# FTN_0791, Uncharacterized protein in Francisella tularensis [A0Q616]

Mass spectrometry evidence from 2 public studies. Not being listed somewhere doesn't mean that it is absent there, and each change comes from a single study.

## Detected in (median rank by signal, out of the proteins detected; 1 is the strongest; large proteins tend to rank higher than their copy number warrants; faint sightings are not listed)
cultured cells [#670 of 1300 (1 study)]

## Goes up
lpxD1 null mutant vs wild type, both at 18 °C — membrane-enriched fraction of Francisella tularensis subsp. novicida U112 cultures — 2.2× (n=3)
lpxD1 null mutant vs wild type, both at 21 °C — membrane-enriched fraction of Francisella tularensis subsp. novicida U112 cultures — 3.9× (n=3)